**ENV9 – Probable oxidoreductase ENV9, Saccharomyces cerevisiae**

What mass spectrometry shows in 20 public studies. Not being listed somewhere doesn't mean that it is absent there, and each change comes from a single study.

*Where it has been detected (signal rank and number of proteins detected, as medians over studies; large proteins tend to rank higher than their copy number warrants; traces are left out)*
cultured cells  no. 2400 of 4000 (14 studies, middle half 2200 to 2600)

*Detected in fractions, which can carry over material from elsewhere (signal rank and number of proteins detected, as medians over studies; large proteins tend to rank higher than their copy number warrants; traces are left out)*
cultured cells, vacuolar membrane  no. 480 of 2600 (1 study)

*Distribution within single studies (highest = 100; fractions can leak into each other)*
fractions of cultured cells: ER membranes, Rtn1 immunoisolation 100, carbonate-washed membranes 37, crude membranes 18, whole 16
fractions of cultured cells: 3,000 g pellet 100, 1,000 g pellet 96, 6,000 g pellet 90, 12,000 g pellet 51, down to 24,000 g pellet 34

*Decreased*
clarified lysate of Saccharomyces cerevisiae BY4742 cells from log-phase culture; desiccated and rehydrated soluble fraction vs total lysate: 1.9× (n=3)
haploid Saccharomyces cerevisiae cells grown in SCD medium; prior heat shock vs no heat shock, 1 h glucose starvation: 1.8× (n=4)
mitochondria isolated from Saccharomyces cerevisiae YPH499 cells; 37 °C vs 23 °C in wild type: 2.5× (n=4)

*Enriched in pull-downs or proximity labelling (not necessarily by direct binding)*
cobalt-affinity pull-downs from UV-irradiated Saccharomyces cerevisiae W303 cells; His-Hsc82 pull-down vs untagged strain pull-down: quantified only in His-Hsc82 WT (n=3)

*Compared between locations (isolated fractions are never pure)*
Saccharomyces cerevisiae cells expressing Elo3 bait grown in SCD complete medium; Elo3-isolated ER membranes vs whole cell lysate: 6.2× higher (n=3)
Saccharomyces cerevisiae cells expressing Rtn1 bait grown in SCD complete medium; Rtn1-isolated ER membranes vs whole cell lysate: 6.1× higher (n=3)